**Gbp2b, Guanylate binding protein 1, Mus musculus**

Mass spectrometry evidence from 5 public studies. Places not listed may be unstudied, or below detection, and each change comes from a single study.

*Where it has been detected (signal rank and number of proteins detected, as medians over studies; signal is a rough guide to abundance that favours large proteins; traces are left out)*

- peritoneal exudate cells: no. 390 of 4700 (1 study)
- peritoneal mast cells: no. 810 of 4700 (1 study)
- peritoneal macrophages: no. 1400 of 6800 (1 study)
- colon: no. 3500 of 7500 (1 study)
- intestine: no. 3200 of 6200 (2 studies, 3100 to 3400)

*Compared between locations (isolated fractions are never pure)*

- Mus musculus; sorted mast cells vs total peritoneal exudate cells: 2.1× lower (n=6)